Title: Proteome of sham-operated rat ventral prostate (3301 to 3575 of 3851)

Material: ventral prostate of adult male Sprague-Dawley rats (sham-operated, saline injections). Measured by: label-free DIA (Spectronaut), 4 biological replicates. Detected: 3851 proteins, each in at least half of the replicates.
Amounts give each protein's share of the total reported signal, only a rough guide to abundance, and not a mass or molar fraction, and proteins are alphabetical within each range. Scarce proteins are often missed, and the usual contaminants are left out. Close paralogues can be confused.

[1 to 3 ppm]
Gene name	Protein id	Protein name
A0A0G2K6G9	A0A0G2K6G9	
Aagab	Q9R0Z7	Alpha- and gamma-adaptin-binding protein p34
Abca3	A0A0G2K1Q8	Phospholipid-transporting ATPase ABCA3
Abi3bp	F1M0R2	ABI family member 3 binding protein
Acadsb	P70584	Short/branched chain specific acyl-CoA dehydrogenase, mitochondrial
Acap2	Q5FVC7	Arf-GAP with coiled-coil, ANK repeat and PH domain-containing protein 2
Acy3	Q5M876	N-acyl-aromatic-L-amino acid amidohydrolase (carboxylate-forming)
Ahctf1	A0A0G2K160	AT hook containing transcription factor 1
Akap2	Q5U301	A-kinase anchor protein 2
Alg13	Q5I0K7	UDP-N-acetylglucosamine transferase subunit ALG13
Amdhd2	Q5BJY6	N-acetylglucosamine-6-phosphate deacetylase
Anapc2	B2RYJ1	Anaphase-promoting complex subunit 2
Anapc4	D3ZUB7	Anaphase-promoting complex subunit 4
Anks1a	A0A0G2K2G7	Ankyrin repeat and sterile alpha motif domain containing 1A
Ap1g2	D3ZGW2	Junctophilin
Aplp2	P15943	Amyloid beta precursor like protein 2
Ash2l	A0A0G2JT90	ASH2 like histone lysine methyltransferase complex subunit
Atrn	Q99J86	Attractin
B2RYL8	B2RYL8	
B2RYP8	B2RYP8	
B4F7B2	B4F7B2	
Bltp2	F1LSX1	Ribosomal protein S6 kinase related
Btd	Q5FVF9	Biotinidase
C2cd2	A0A0G2JU40	C2 calcium-dependent domain containing 2
C4b	Q6MG90	Complement C4B
C5h9orf152	D4A4N9	Similar to human chromosome 9 open reading frame 152
Cadps2	F1LWT1	Calcium dependent secretion activator 2
Cap2	P52481	Adenylyl cyclase-associated protein 2
Cars2	B2GV57	Probable cysteine--tRNA ligase, mitochondrial
Cbfb	Q66HA7	Core-binding factor subunit beta
Ccdc134	Q5M862	Coiled-coil domain-containing protein 134
Ccz1	A0A140UHX9	CCZ1 homolog, vacuolar protein trafficking and biogenesis associated
Cert1	D4ACN6	Ceramide transfer protein
Cggbp1	D4ADB4	CGG triplet repeat binding protein 1
Chmp4c	Q569C1	Charged multivesicular body protein 4c
Clmn	D4A626	Calmin
Cmpk2	D3ZC63	UMP-CMP kinase 2, mitochondrial
Cnot3	D3ZUV9	CCR4-NOT transcription complex, subunit 3
Colec12	Q4V885	Collectin-12
Coq10b	Q5I0I9	Coenzyme Q-binding protein COQ10 homolog B, mitochondrial
Coq8b	Q6AY19	Atypical kinase COQ8B, mitochondrial
Cpeb2	A0A0G2JY45	Cytoplasmic polyadenylation element binding protein 2
Crybg1	D3ZD79	Crystallin beta-gamma domain containing 1
Cxxc1	A1A5S2	CXXC-type zinc finger protein 1
D3ZEK6	D3ZEK6	
D3ZSV7	D3ZSV7	
D4A2D3	D4A2D3	
Dcakd	Q6AY55	Dephospho-CoA kinase domain-containing protein
Dclk2	Q5MPA9	Serine/threonine-protein kinase DCLK2
Ddr1	Q63474	Epithelial discoidin domain-containing receptor 1
Ddx47	G3V727	Probable ATP-dependent RNA helicase DDX47
Dhx58	D3ZD46	RNA helicase
Dido1	D3ZWL9	Death-inducer obliterator 1
Dlg3	Q62936	Disks large homolog 3
Dnaaf10	B1WC85	Dynein axonemal assembly factor 10
Dnm1	P21575	Dynamin-1
Dnmt3a	Q1LZ53	DNA (cytosine-5)-methyltransferase 3A
Efcab14	D3ZTM7	EF-hand calcium binding domain 14
Eml3	D4A4R1	Echinoderm microtubule-associated protein-like 3
Emsy	D4AC97	EMSY transcriptional repressor, BRCA2 interacting
Epb41l5	Q5FVG2	Band 4.1-like protein 5
Ephb3	D3ZH39	Ephrin type-B receptor 3
Epn2	Q9Z1Z3	Epsin-2
Eps8	F1M3L7	Epidermal growth factor receptor kinase substrate 8
Fam114a2	D3ZC89	Family with sequence similarity 114, member A2
Fam50a	G3V9M8	Family with sequence similarity 50, member A
Fbxo30	Q5XI67	F-box only protein 30
Fbxw17	D3Z9G1	F-box and WD-40 domain protein 17
Fkbp15	D4A6E5	peptidylprolyl isomerase
Fmo1	P36365	Flavin-containing monooxygenase 1
Foxp1	Q498D1	Forkhead box protein P1
Gbp5	F1M9F6	Guanylate binding protein 5
Gipc1	Q9Z254	PDZ domain-containing protein GIPC1
Gle1	Q4KLN4	mRNA export factor GLE1
Glmn	D3ZKQ3	Glomulin, FKBP associated protein
Gmip	D3ZA46	Gem-interacting protein
Golph3l	Q66H74	Golgi phosphoprotein 3-like
Gripap1	Q9JHZ4	GRIP1-associated protein 1
Gtf2b	P62916	Transcription initiation factor IIB
Gtpbp4	Q99P77	GTP-binding protein 4
Herc2	A0A0G2JUC9	E3 ubiquitin-protein ligase HERC2
Hikeshi	Q5M808	Protein Hikeshi
Hip1	G3V8Y8	Huntingtin interacting protein 1
Hmgn5	B4F777	High mobility group nucleosome-binding domain-containing protein 5
Hoga1	D4A2K1	4-hydroxy-2-oxoglutarate aldolase, mitochondrial
Hsd17b8	Q6MGB5	(3R)-3-hydroxyacyl-CoA dehydrogenase
Il6st	P40190	Interleukin-6 receptor subunit beta
Inpp5a	D3ZZX1	Inositol polyphosphate-5-phosphatase A
Ip6k1	Q9ESM0	Inositol hexakisphosphate kinase 1
Ipo8	A0A0G2K6J6	Importin 8
Iqsec1	A0A0G2JUG7	IQ motif and SEC7 domain-containing protein 1
Irag1	D3ZDF3	Inositol 1,4,5-triphosphate receptor associated 1
Itsn1	Q9WVE9	Intersectin-1
Kbtbd2	D3ZVS6	Kelch repeat and BTB domain containing 2
Kdm5a	A0A096MJZ8	[histone H3]-trimethyl-L-lysine(4) demethylase
Kifap3	A0A0G2K0P1	Kinesin-associated protein 3
Lancl2	Q68FQ9	LanC-like protein 2
Large2	Q6P7A1	Xylosyl- and glucuronyltransferase LARGE2
Las1l	F7FJR8	LAS1-like, ribosome biogenesis factor
Leo1	Q641X2	RNA polymerase-associated protein LEO1
Letmd1	B0K026	LETM1 domain containing 1
Lgals3bp	O70513	Galectin-3-binding protein
Lgmn	Q9R0J8	Legumain
Lmo7	A0A0G2K174	LIM domain 7
Lrrc8d	Q5U308	Volume-regulated anion channel subunit LRRC8D
Lyrm2	B2GV91	LYR motif-containing protein 2
Lztfl1	Q562C6	Leucine zipper transcription factor-like protein 1
Maco1	Q4V7D3	Macoilin
Mad1l1	D3ZIV3	Mitotic arrest deficient 1 like 1
Maea	Q5RKJ1	E3 ubiquitin-protein transferase MAEA
Man2b2	A0A0G2K8F6	Alpha-mannosidase
Map3k7	P0C8E4	Mitogen-activated protein kinase kinase kinase 7
Mcm4	G3V681	DNA replication licensing factor MCM4
Mcm6	A9CMB8	DNA replication licensing factor MCM6
Med14	D4A020	Mediator of RNA polymerase II transcription subunit 14
Mettl26	Q497C3	Methyltransferase-like 26
Mgat1	Q09325	Alpha-1,3-mannosyl-glycoprotein 2-beta-N-acetylglucosaminyltransferase
Mia2	A0A0G2K2J9	MIA SH3 domain ER export factor 2
Mical2	D4A1F2	[F-actin]-monooxygenase MICAL2
Mmaa	D3ZNY3	Metabolism of cobalamin associated A
Mrpl3	G3V7P3	Large ribosomal subunit protein uL3m
Mrps26	Q9EPJ3	Small ribosomal subunit protein mS26
Mrps5	D3ZYT2	Small ribosomal subunit protein uS5m
Mrps9	Q5I0K4	Small ribosomal subunit protein uS9m
Naa16	M0RC73	N(alpha)-acetyltransferase 16, NatA auxiliary subunit
Naa80	A0A0G2JV35	N-alpha-acetyltransferase 80
Nbeal2	D4A1L2	Neurobeachin-like 2
Nckap1l	A0A0G2JUF9	NCK associated protein 1 like
Ndufaf1	F1LWG4	Complex I intermediate-associated protein 30, mitochondrial
Npc1	G3V7K5	NPC intracellular cholesterol transporter 1
Ogfod3	Q5M843	2-oxoglutarate and iron-dependent oxygenase domain-containing protein 3
Osbpl5	A0A0G2JV78	Oxysterol-binding protein
Osbpl6	A0A0G2JZR1	Oxysterol-binding protein
Pak4	B5DF62	non-specific serine/threonine protein kinase
Pank4	Q923S8	4'-phosphopantetheine phosphatase
Parn	A0A0G2QC45	Poly(A)-specific ribonuclease PARN
Pbrm1	D3ZT52	Polybromo 1
Pld4	B1WBV8	spleen exonuclease
Plekho2	D3Z9K4	Pleckstrin homology domain containing O2
Pnpla7	Q5BK26	Patatin-like phospholipase domain-containing protein 7
Poglut3	Q566E5	Protein O-glucosyltransferase 3
Polr3a	E9PTB6	DNA-directed RNA polymerase subunit
Polr3c	Q5XIL3	DNA-directed RNA polymerase III subunit RPC3
Pop1	A0A0G2K4R5	POP1 homolog, ribonuclease P/MRP subunit
Ppat	P35433	Amidophosphoribosyltransferase
Ppp2r5b	Q80W83	Serine/threonine-protein phosphatase 2A 56 kDa regulatory subunit beta isoform
Ppp2r5e	A0A0G2JTA1	Serine/threonine-protein phosphatase 2A 56 kDa regulatory subunit
Prpf3	A0A0G2JTI7	Pre-mRNA processing factor 3
Psip1	Q812D1	PC4 and SFRS1-interacting protein
Psmd10	Q9Z2X3	26S proteasome non-ATPase regulatory subunit 10
Pstpip2	D3ZA66	Proline-serine-threonine phosphatase-interacting protein 2
Ptp4a1	Q78EG7	Protein tyrosine phosphatase type IVA 1
Ptpn3	A0A096MJT2	Tyrosine-protein phosphatase non-receptor type
Ptprm	A0A0G2K8V0	protein-tyrosine-phosphatase
Pxk	Q4FZZ1	PX domain-containing protein kinase-like protein
Q5RJK6	Q5RJK6	
Q6AYB2	Q6AYB2	
Q6MG12	Q6MG12	Uncharacterized protein C6orf136 homolog
Qrich1	A0A0G2JX16	Glutamine-rich 1
Rab12	P35284	Ras-related protein Rab-12
Rabep2	Q5EBC7	Rab GTPase-binding effector protein 2
Rabgap1l	D3ZKH6	RAB GTPase activating protein 1-like
Rapgef2	F1M386	Rap guanine nucleotide exchange factor 2
Rasal2	A0A0G2JTA7	RAS protein activator like 2
Raver2	D3ZD78	Ribonucleoprotein, PTB-binding 2
Rbm12b	D3ZM54	RNA binding motif protein 12B
Ripk1	D3ZYL0	Receptor-interacting serine/threonine-protein kinase 1
Rmnd1	E9PU34	Required for meiotic nuclear division 1 homolog
Rnf114	Q6J2U6	E3 ubiquitin-protein ligase RNF114
Rnf123	D3ZXK7	E3 ubiquitin-protein ligase RNF123
Rps6ka4	D3ZSB7	Ribosomal protein S6 kinase
Rusf1	Q499P8	RUS family member 1
Samd9l	A0A0G2JVT8	Sterile alpha motif domain containing 9 like
Sbf1	M0RAP5	SET binding factor 1
Scin	E9PU64	Scinderin
Sestd1	B5DFL9	SEC14 domain and spectrin repeat-containing protein 1
Sh2b1	Q62985	SH2B adapter protein 1
Slc12a4	Q63632	Solute carrier family 12 member 4
Slc12a7	Q5RK27	Solute carrier family 12 member 7
Slc25a17	B2GUY8	Peroxisomal membrane protein PMP34
Slc27a3	D3ZJA9	long-chain-fatty-acid--CoA ligase
Slc44a2	B4F795	Choline transporter-like protein 2
Slc4a7	A0A0K0WYG5	Anion exchange protein
Snap47	Q6P6S0	Synaptosomal-associated protein 47
Snapin	P60192	SNARE-associated protein Snapin
Snf8	Q5RK19	Vacuolar-sorting protein SNF8
Spag9	A0A0G2K6E8	C-Jun-amino-terminal kinase-interacting protein 4
Sparcl1	P24054	SPARC-like protein 1
Spg7	Q7TT47	Mitochondrial inner membrane m-AAA protease component paraplegin
Srpk1	A0A0U1RRU0	SRSF protein kinase 1
Stard5	D3ZN38	StAR-related lipid transfer protein 5
Stk3	O54748	Serine/threonine-protein kinase 3
Stk38	G3V9Q4	non-specific serine/threonine protein kinase
Stk4	D4A648	Serine/threonine-protein kinase 4
Strip1	G3V8E2	Striatin-interacting protein 1
Stx17	Q9Z158	Syntaxin-17
Stxbp5	Q9WU70	Syntaxin-binding protein 5
Swap70	D3ZRE7	Switching B-cell complex subunit SWAP70
Syn1	P09951	Synapsin-1
Taco1	B2RYT9	Translational activator of cytochrome c oxidase 1
Tbc1d1	D4AC16	TBC1 domain family member 1
Tbc1d10b	D3ZSY8	TBC1 domain family, member 10b
Tbcb	Q1RP74	Tubulin-folding cofactor B
Tcirg1	G3V887	V-type proton ATPase subunit a
Tdrd7	Q9R1R4	Tudor domain-containing protein 7
Tfam	Q91ZW1	Transcription factor A, mitochondrial
Tfap2a	P58197	Transcription factor AP-2-alpha
Tle5	P63003	TLE family member 5
Tmem161b	F1LX74	Transmembrane protein 161B
Tmem209	Q68FR5	Transmembrane protein 209
Tmem245	D3ZXD8	Transmembrane protein 245
Tmem276-zftraf1	A0A0G2K183	Cysteine and histidine-rich protein 1
Tmem59	D3ZTP3	Transmembrane protein 59
Top3b	D4A9Z2	DNA topoisomerase
Trappc13	Q5M887	Trafficking protein particle complex subunit 13
Trim2	D3ZQG6	Tripartite motif-containing protein 2
Trim36	A0A0G2JW11	Tripartite motif-containing 36
Trmu	B1WC37	Mitochondrial tRNA-specific 2-thiouridylase 1
Ttc17	B5DEL3	Tetratricopeptide repeat protein 17
Ttc39b	D3ZC96	Tetratricopeptide repeat protein 39B
Unc13b	Q62769	Protein unc-13 homolog B
Usp25	D4ACD3	Ubiquitin carboxyl-terminal hydrolase 25
Utp15	A2RRU3	U3 small nucleolar RNA-associated protein 15 homolog
Utp20	F1LXT3	UTP20 small subunit processome component
Uxt	Q63ZY7	Protein UXT
Vrk1	Q6AYA2	Serine/threonine-protein kinase VRK1
Wdr26	F1LTR1	WD repeat-containing protein 26
Wdr75	A0A0G2K9A7	WD repeat-containing protein 75
Wwp2	B4F767	E3 ubiquitin-protein ligase
Ythdf1	Q4V8J6	YTH domain-containing family protein
Zc3h7b	A0A0G2K214	Zinc finger CCCH-type containing 7B
Zdhhc5	Q2THW7	Palmitoyltransferase ZDHHC5

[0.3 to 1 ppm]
Symbol	Accession	Protein
Ak1	P39069	Adenylate kinase isoenzyme 1
Ap4m1	Q2PWT8	AP-4 complex subunit mu-1
Arhgef11	Q9ES67	Rho guanine nucleotide exchange factor 11
Atg9a	Q5FWU3	Autophagy-related protein 9A
C1galt1	Q9JJ05	Glycoprotein-N-acetylgalactosamine 3-beta-galactosyltransferase 1
Cbr4	Q7TS56	3-oxoacyl-[acyl-carrier-protein] reductase
Cd38	Q64244	ADP-ribosyl cyclase/cyclic ADP-ribose hydrolase 1
Clcn3	P51792	H(+)/Cl(-) exchange transporter 3
Cpsf2	D3Z9E6	Cleavage and polyadenylation specificity factor subunit 2
Ctcf	Q9R1D1	Transcriptional repressor CTCF
Ctsb	P00787	Cathepsin B
Dhx38	D4A321	RNA helicase
Dock9	A0A0G2K2I6	Dedicator of cytokinesis 9
Fntb	Q02293	Protein farnesyltransferase subunit beta
Gdpd3	D4A1N8	Lysophospholipase D GDPD3
Herc1	A0A0G2JTT6	HECT and RLD domain containing E3 ubiquitin protein ligase family member 1
Hif1an	B0BNG5	Hypoxia inducible factor 1 subunit alpha inhibitor
Inpp5f	D3ZKG7	Inositol polyphosphate-5-phosphatase F
Mast4	F1M4F3	non-specific serine/threonine protein kinase
Med4	Q561Q8	Mediator of RNA polymerase II transcription subunit 4
Msrb2	Q4FZX5	Methionine-R-sulfoxide reductase B2, mitochondrial
Ndc1	Q6AXN4	Nucleoporin NDC1
Nol6	A0A096MKG2	Nucleolar protein 6
Pan3	D4ADM2	PAN2-PAN3 deadenylation complex subunit PAN3
Pde4dip	Q9WUJ3	Myomegalin
Pdlim2	Q6AYD6	PDZ and LIM domain protein 2
Pes1	Q3B8N8	Pescadillo homolog
Phc3	A0A0G2K2B0	Polyhomeotic homolog 3
Phlpp2	D4A254	PH domain leucine-rich repeat-containing protein phosphatase 2
Plod1	Q63321	Procollagen-lysine,2-oxoglutarate 5-dioxygenase 1
Ppil2	Q5RKH8	RING-type E3 ubiquitin-protein ligase PPIL2
Pxdn	A0A0G2JWB6	Peroxidasin
Q4KLH7	Q4KLH7	
Rabep1	O35550	Rab GTPase-binding effector protein 1
Rbm45	Q8CFD1	RNA-binding protein 45
Scap	A2RRU4	Sterol regulatory element-binding protein cleavage-activating protein
Septin5	Q9JJM9	Septin-5
Slc35b3	D4AAG3	Adenosine 3'-phospho 5'-phosphosulfate transporter 2
Slc39a10	D4A517	Solute carrier family 39 member 10
Taf9b	Q62880	Transcription initiation factor TFIID subunit 9B
Tsc2	P49816	Tuberin
Utp14a	D3ZZY2	UTP14A small subunit processome component
Uvrag	D3ZKE1	UV radiation resistance associated